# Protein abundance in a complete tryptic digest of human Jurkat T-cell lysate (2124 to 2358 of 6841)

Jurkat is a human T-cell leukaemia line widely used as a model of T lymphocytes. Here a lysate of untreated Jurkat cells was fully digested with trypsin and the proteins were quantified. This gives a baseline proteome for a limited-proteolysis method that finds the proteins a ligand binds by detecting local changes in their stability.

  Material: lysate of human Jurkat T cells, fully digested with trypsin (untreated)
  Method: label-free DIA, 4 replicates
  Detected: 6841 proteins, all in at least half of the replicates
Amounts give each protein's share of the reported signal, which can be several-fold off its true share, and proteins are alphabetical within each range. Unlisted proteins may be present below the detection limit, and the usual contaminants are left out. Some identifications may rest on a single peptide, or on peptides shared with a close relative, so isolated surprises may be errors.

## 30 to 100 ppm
  AAMDC – Mth938 domain-containing protein [Q9H7C9]
  ACBD3 – Golgi resident protein GCP60 [Q9H3P7]
  ACSS1 – Acetyl-coenzyme A synthetase 2-like, mitochondrial [Q9NUB1]
  ADD3 – Gamma-adducin [Q9UEY8]
  ADO – 2-aminoethanethiol dioxygenase [Q96SZ5]
  AGFG1 – Arf-GAP domain and FG repeat-containing protein 1 [P52594]
  AHNAK – Neuroblast differentiation-associated protein AHNAK [Q09666]
  AKT1 – RAC-alpha serine/threonine-protein kinase [P31749]
  ALDH18A1 – Delta-1-pyrroline-5-carboxylate synthase [P54886]
  AMDHD2 – N-acetylglucosamine-6-phosphate deacetylase [Q9Y303]
  ANAPC1 – Anaphase-promoting complex subunit 1 [Q9H1A4]
  APMAP – Adipocyte plasma membrane-associated protein [Q9HDC9]
  ARL6 – ADP-ribosylation factor-like protein 6 [Q9H0F7]
  ARL6IP5 – PRA1 family protein 3 [O75915]
  ASAH1 – Acid ceramidase [Q13510]
  ASH2L – Set1/Ash2 histone methyltransferase complex subunit ASH2 [Q9UBL3]
  ATG4B – Cysteine protease ATG4B [Q9Y4P1]
  ATP5MK – ATP synthase F(0) complex subunit k, mitochondrial [Q96IX5]
  ATP5PB – ATP synthase peripheral stalk subunit b, mitochondrial [P24539]
  ATP6V1C1 – V-type proton ATPase subunit C 1 [P21283]
  BABAM2 – BRISC and BRCA1-A complex member 2 [Q9NXR7]
  BCLAF1 – Bcl-2-associated transcription factor 1 [Q9NYF8]
  BDH2 – Dehydrogenase/reductase SDR family member 6 [Q9BUT1]
  BOD1L1 – Biorientation of chromosomes in cell division protein 1-like 1 [Q8NFC6]
  BROX – BRO1 domain-containing protein BROX [Q5VW32]
  C11orf68 – UPF0696 protein C11orf68 [Q9H3H3]
  C8orf33 – UPF0488 protein C8orf33 [Q9H7E9]
  CAMK4 – Calcium/calmodulin-dependent protein kinase type IV [Q16566]
  CASP2 – Caspase-2 [P42575]
  CASP7 – Caspase-7 [P55210]
  CBX5 – Chromobox protein homolog 5 [P45973]
  CC2D1A – Coiled-coil and C2 domain-containing protein 1A [Q6P1N0]
  CCS – Copper chaperone for superoxide dismutase [O14618]
  CDC16 – Cell division cycle protein 16 homolog [Q13042]
  CDC23 – Cell division cycle protein 23 homolog [Q9UJX2]
  CELF1 – CUGBP Elav-like family member 1 [Q92879]
  CFI – Complement factor I [P05156]
  CLASP2 – CLIP-associating protein 2 [O75122]
  CLPP – ATP-dependent Clp protease proteolytic subunit, mitochondrial [Q16740]
  CLPTM1L – Lipid scramblase CLPTM1L [Q96KA5]
  CNBP – CCHC-type zinc finger nucleic acid binding protein [P62633]
  CNOT2 – CCR4-NOT transcription complex subunit 2 [Q9NZN8]
  CNOT7 – CCR4-NOT transcription complex subunit 7 [Q9UIV1]
  CNOT9 – CCR4-NOT transcription complex subunit 9 [Q92600]
  COMMD5 – COMM domain-containing protein 5 [Q9GZQ3]
  COMMD8 – COMM domain-containing protein 8 [Q9NX08]
  COX6B1 – Cytochrome c oxidase subunit 6B1 [P14854]
  CREG1 – Protein CREG1 [O75629]
  CTR9 – RNA polymerase-associated protein CTR9 homolog [Q6PD62]
  CUL1 – Cullin-1 [Q13616]
  CWC15 – Spliceosome-associated protein CWC15 homolog [Q9P013]
  CWC27 – Spliceosome-associated protein CWC27 homolog [Q6UX04]
  DCAF7 – DDB1- and CUL4-associated factor 7 [P61962]
  DCTN6 – Dynactin subunit 6 [O00399]
  DDOST – Dolichyl-diphosphooligosaccharide--protein glycosyltransferase 48 kDa subunit [P39656]
  DNAAF10 – Dynein axonemal assembly factor 10 [Q96MX6]
  DNAJA3 – DnaJ homolog subfamily A member 3, mitochondrial [Q96EY1]
  DNTT – DNA nucleotidylexotransferase [P04053]
  DOHH – Deoxyhypusine hydroxylase [Q9BU89]
  DPYD – Dihydropyrimidine dehydrogenase [NADP(+)] [Q12882]
  DYNC1I2 – Cytoplasmic dynein 1 intermediate chain 2 [Q13409]
  DYNLT1 – Dynein light chain Tctex-type 1 [P63172]
  EIF1AD – Probable RNA-binding protein EIF1AD [Q8N9N8]
  EIF2B4 – Translation initiation factor eIF2B subunit delta [Q9UI10]
  EPB41 – Protein 4.1 [P11171]
  EPS15 – Epidermal growth factor receptor substrate 15 [P42566]
  EPS15L1 – Epidermal growth factor receptor substrate 15-like 1 [Q9UBC2]
  ERCC2 – General transcription and DNA repair factor IIH helicase subunit XPD [P18074]
  ERCC5 – DNA excision repair protein ERCC-5 [P28715]
  ERI1 – 3'-5' exoribonuclease 1 [Q8IV48]
  EXOC7 – Exocyst complex component 7 [Q9UPT5]
  EXOC8 – Exocyst complex component 8 [Q8IYI6]
  EXOSC1 – Exosome complex component CSL4 [Q9Y3B2]
  FAM120A – Constitutive coactivator of PPAR-gamma-like protein 1 [Q9NZB2]
  FAM20B – Glycosaminoglycan xylosylkinase [O75063]
  FBXO7 – F-box only protein 7 [Q9Y3I1]
  FLYWCH2 – FLYWCH family member 2 [Q96CP2]
  FNBP4 – Formin-binding protein 4 [Q8N3X1]
  FTSJ3 – pre-rRNA 2'-O-ribose RNA methyltransferase FTSJ3 [Q8IY81]
  FUCA1 – Tissue alpha-L-fucosidase [P04066]
  GATD3 – Glutamine amidotransferase-like class 1 domain-containing protein 3, mitochondrial [P0DPI2]
  GBP1 – Guanylate-binding protein 1 [P32455]
  GGPS1 – Geranylgeranyl pyrophosphate synthase [O95749]
  GLG1 – Golgi apparatus protein 1 [Q92896]
  GLIPR2 – Golgi-associated plant pathogenesis-related protein 1 [Q9H4G4]
  GNG2 – Guanine nucleotide-binding protein G(I)/G(S)/G(O) subunit gamma-2 [P59768]
  GNPDA2 – Glucosamine-6-phosphate deaminase 2 [Q8TDQ7]
  GORASP2 – Golgi reassembly-stacking protein 2 [Q9H8Y8]
  GTF2A1 – Transcription initiation factor IIA subunit 1 [P52655]
  GTF3C3 – General transcription factor 3C polypeptide 3 [Q9Y5Q9]
  GTF3C4 – General transcription factor 3C polypeptide 4 [Q9UKN8]
  GTPBP4 – GTP-binding protein 4 [Q9BZE4]
  HK1 – Hexokinase-1 [P19367]
  HMGA1 – High mobility group protein HMG-I/HMG-Y [P17096]
  IFT25 – Intraflagellar transport protein 25 homolog [Q9Y547]
  IKBKG – NF-kappa-B essential modulator [Q9Y6K9]
  IMMT – MICOS complex subunit MIC60 [Q16891]
  INPP4A – Inositol polyphosphate-4-phosphatase type I A [Q96PE3]
  INPP5F – Phosphatidylinositide phosphatase SAC2 [Q9Y2H2]
  INTS11 – Integrator complex subunit 11 [Q5TA45]
  IPO11 – Importin-11 [Q9UI26]
  KCP – Kielin/chordin-like protein [Q6ZWJ8]
  KIF3A – Kinesin-like protein KIF3A [Q9Y496]
  LAS1L – Ribosomal biogenesis protein LAS1L [Q9Y4W2]
  LHPP – Phospholysine phosphohistidine inorganic pyrophosphate phosphatase [Q9H008]
  LMAN1 – Protein ERGIC-53 [P49257]
  LRRC40 – Leucine-rich repeat-containing protein 40 [Q9H9A6]
  LRRC59 – Leucine-rich repeat-containing protein 59 [Q96AG4]
  LSM1 – U6 snRNA-associated Sm-like protein LSm1 [O15116]
  MACF1 – Microtubule-actin cross-linking factor 1, isoforms 1/2/3/4/5 [Q9UPN3]
  MAP1S – Microtubule-associated protein 1S [Q66K74]
  MARK3 – MAP/microtubule affinity-regulating kinase 3 [P27448]
  MCRIP1 – Mapk-regulated corepressor-interacting protein 1 [C9JLW8]
  MEPCE – 7SK snRNA methylphosphate capping enzyme [Q7L2J0]
  METTL26 – Methyltransferase-like 26 [Q96S19]
  MFSD4A – Major facilitator superfamily domain-containing protein 4A [Q8N468]
  MGMT – Methylated-DNA--protein-cysteine methyltransferase [P16455]
  MIEN1 – Migration and invasion enhancer 1 [Q9BRT3]
  MIER1 – Mesoderm induction early response protein 1 [Q8N108]
  MIX23 – Protein MIX23 [Q4VC31]
  MLH1 – DNA mismatch repair protein Mlh1 [P40692]
  MMUT – Methylmalonyl-CoA mutase, mitochondrial [P22033]
  MPP1 – 55 kDa erythrocyte membrane protein [Q00013]
  MPZL1 – Myelin protein zero-like protein 1 [O95297]
  MRPL2 – Large ribosomal subunit protein uL2m [Q5T653]
  MRPS34 – Small ribosomal subunit protein mS34 [P82930]
  MRPS7 – Small ribosomal subunit protein uS7m [Q9Y2R9]
  MT-ND6 – NADH-ubiquinone oxidoreductase chain 6 [P03923]
  MTDH – Protein LYRIC [Q86UE4]
  NAA25 – N-alpha-acetyltransferase 25, NatB auxiliary subunit [Q14CX7]
  NCALD – Neurocalcin-delta [P61601]
  NDUFA4 – Cytochrome c oxidase subunit NDUFA4 [O00483]
  NDUFS1 – NADH-ubiquinone oxidoreductase 75 kDa subunit, mitochondrial [P28331]
  NDUFV2 – NADH dehydrogenase [ubiquinone] flavoprotein 2, mitochondrial [P19404]
  NEDD4 – E3 ubiquitin-protein ligase NEDD4 [P46934]
  NENF – Neudesin [Q9UMX5]
  NIPSNAP2 – Protein NipSnap homolog 2 [O75323]
  NISCH – Nischarin [Q9Y2I1]
  NLN – Neurolysin, mitochondrial [Q9BYT8]
  NUDCD3 – NudC domain-containing protein 3 [Q8IVD9]
  NUP107 – Nuclear pore complex protein Nup107 [P57740]
  OSBPL9 – Oxysterol-binding protein-related protein 9 [Q96SU4]
  PAIP1 – Polyadenylate-binding protein-interacting protein 1 [Q9H074]
  PARG – Poly(ADP-ribose) glycohydrolase [Q86W56]
  PCYT1A – Choline-phosphate cytidylyltransferase A [P49585]
  PDCD11 – Protein RRP5 homolog [Q14690]
  PDLIM7 – PDZ and LIM domain protein 7 [Q9NR12]
  PHF6 – PHD finger protein 6 [Q8IWS0]
  PIK3R1 – Phosphatidylinositol 3-kinase regulatory subunit alpha [P27986]
  PMPCB – Mitochondrial-processing peptidase subunit beta [O75439]
  PNKP – Bifunctional polynucleotide phosphatase/kinase [Q96T60]
  POLR1D – DNA-directed RNA polymerases I and III subunit RPAC2 [P0DPB6]
  POLR2A – DNA-directed RNA polymerase II subunit RPB1 [P24928]
  POLR2C – DNA-directed RNA polymerase II subunit RPB3 [P19387]
  PPM1B – Protein phosphatase 1B [O75688]
  PPP4R1 – Serine/threonine-protein phosphatase 4 regulatory subunit 1 [Q8TF05]
  PRKRA – Interferon-inducible double-stranded RNA-dependent protein kinase activator A [O75569]
  PRPF38A – Pre-mRNA-splicing factor 38A [Q8NAV1]
  PUM3 – Pumilio homolog 3 [Q15397]
  PURB – Transcriptional regulator protein Pur-beta [Q96QR8]
  PUS7 – Pseudouridylate synthase 7 homolog [Q96PZ0]
  RBM28 – RNA-binding protein 28 [Q9NW13]
  RCOR1 – REST corepressor 1 [Q9UKL0]
  RMND5A – E3 ubiquitin-protein transferase RMND5A [Q9H871]
  RNF126 – E3 ubiquitin-protein ligase RNF126 [Q9BV68]
  RNF20 – E3 ubiquitin-protein ligase BRE1A [Q5VTR2]
  RNF40 – E3 ubiquitin-protein ligase BRE1B [O75150]
  RPL37 – Large ribosomal subunit protein eL37 [P61927]
  RPP25L – Ribonuclease P protein subunit p25-like protein [Q8N5L8]
  RPP30 – Ribonuclease P protein subunit p30 [P78346]
  RRAGA – Ras-related GTP-binding protein A [Q7L523]
  RTN3 – Reticulon-3 [O95197]
  RUNX1 – Runt-related transcription factor 1 [Q01196]
  RWDD4 – RWD domain-containing protein 4 [Q6NW29]
  SATB1 – DNA-binding protein SATB1 [Q01826]
  SDK2 – Protein sidekick-2 [Q58EX2]
  SEC24B – Protein transport protein Sec24B [O95487]
  SEC61G – Protein transport protein Sec61 subunit gamma [P60059]
  SELL – L-selectin [P14151]
  SETD7 – Histone-lysine N-methyltransferase SETD7 [Q8WTS6]
  SH3GL1 – Endophilin-A2 [Q99961]
  SH3GLB1 – Endophilin-B1 [Q9Y371]
  SH3KBP1 – SH3 domain-containing kinase-binding protein 1 [Q96B97]
  SLC4A1AP – Kanadaptin [Q9BWU0]
  SMARCAD1 – SWI/SNF-related matrix-associated actin-dependent regulator of chromatin subfamily A containing DEAD/H box 1 [Q9H4L7]
  SMARCD2 – SWI/SNF-related matrix-associated actin-dependent regulator of chromatin subfamily D member 2 [Q92925]
  SMARCE1 – SWI/SNF-related matrix-associated actin-dependent regulator of chromatin subfamily E member 1 [Q969G3]
  SMYD5 – Protein-lysine N-trimethyltransferase SMYD5 [Q6GMV2]
  SNTB2 – Beta-2-syntrophin [Q13425]
  SNX9 – Sorting nexin-9 [Q9Y5X1]
  SPINDOC – Spindlin interactor and repressor of chromatin-binding protein [Q9BUA3]
  SRPK2 – SRSF protein kinase 2 [P78362]
  SRSF9 – Serine/arginine-rich splicing factor 9 [Q13242]
  SSR4 – Translocon-associated protein subunit delta [P51571]
  STIM1 – Stromal interaction molecule 1 [Q13586]
  STK38L – Serine/threonine-protein kinase 38-like [Q9Y2H1]
  STX12 – Syntaxin-12 [Q86Y82]
  SUPT6H – Transcription elongation factor SPT6 [Q7KZ85]
  TASOR – Protein TASOR [Q9UK61]
  TAX1BP3 – Tax1-binding protein 3 [O14907]
  TBC1D1 – TBC1 domain family member 1 [Q86TI0]
  TBC1D24 – TBC1 domain family member 24 [Q9ULP9]
  THAP11 – THAP domain-containing protein 11 [Q96EK4]
  TIAL1 – Nucleolysin TIAR [Q01085]
  TMA16 – Translation machinery-associated protein 16 [Q96EY4]
  TMX1 – Thioredoxin-related transmembrane protein 1 [Q9H3N1]
  TOP2B – DNA topoisomerase 2-beta [Q02880]
  TPMT – Thiopurine S-methyltransferase [P51580]
  TRA2B – Transformer-2 protein homolog beta [P62995]
  TRAPPC4 – Trafficking protein particle complex subunit 4 [Q9Y296]
  TRIM33 – E3 ubiquitin-protein ligase TRIM33 [Q9UPN9]
  TRMT1L – tRNA (guanine(27)-N(2))-dimethyltransferase [Q7Z2T5]
  TRMT61A – tRNA (adenine(58)-N(1))-methyltransferase catalytic subunit TRMT61A [Q96FX7]
  TSSC4 – U5 small nuclear ribonucleoprotein TSSC4 [Q9Y5U2]
  TUT7 – Terminal uridylyltransferase 7 [Q5VYS8]
  UBE4B – Ubiquitin conjugation factor E4 B [O95155]
  UBR5 – E3 ubiquitin-protein ligase UBR5 [O95071]
  UQCRFS1 – Cytochrome b-c1 complex subunit Rieske, mitochondrial [P47985]
  URM1 – Ubiquitin-related modifier 1 [Q9BTM9]
  USP13 – Ubiquitin carboxyl-terminal hydrolase 13 [Q92995]
  USP9X – Ubiquitin carboxyl-terminal hydrolase 9X [Q93008]
  VIRMA – Protein virilizer homolog [Q69YN4]
  VPS53 – Vacuolar protein sorting-associated protein 53 homolog [Q5VIR6]
  WASHC2C – WASH complex subunit 2C [Q9Y4E1]
  WASHC5 – WASH complex subunit 5 [Q12768]
  WDR26 – WD repeat-containing protein 26 [Q9H7D7]
  WDR33 – pre-mRNA 3' end processing protein WDR33 [Q9C0J8]
  WIPI2 – WD repeat domain phosphoinositide-interacting protein 2 [Q9Y4P8]
  WNK1 – Serine/threonine-protein kinase WNK1 [Q9H4A3]
  XRCC4 – DNA repair protein XRCC4 [Q13426]
  ZC3H11A – Zinc finger CCCH domain-containing protein 11A [O75152]
  ZCCHC8 – Zinc finger CCHC domain-containing protein 8 [Q6NZY4]
  ZFR – Zinc finger RNA-binding protein [Q96KR1]
  ZNF8 – Zinc finger protein 8 [P17098]
  ZW10 – Centromere/kinetochore protein zw10 homolog [O43264]